## Toxoplasma gondii TGGT1_319870 (Ubiquitin-conjugating enzyme subfamily protein)

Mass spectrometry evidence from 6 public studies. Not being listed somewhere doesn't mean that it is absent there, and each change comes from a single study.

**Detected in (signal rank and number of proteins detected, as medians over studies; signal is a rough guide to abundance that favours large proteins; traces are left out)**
cultured cells | #370 of 2600 (1 study)
tachyzoites | #670 of 4400 (3 studies, 550 to 1600)

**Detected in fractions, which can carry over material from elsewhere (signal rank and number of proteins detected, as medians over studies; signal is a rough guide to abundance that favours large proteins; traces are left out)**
tachyzoites, secreted proteins | #150 of 610 (1 study)

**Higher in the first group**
cultured human cells; Toxoplasma gondii infection vs uninfected: quantified only in infected (n=6)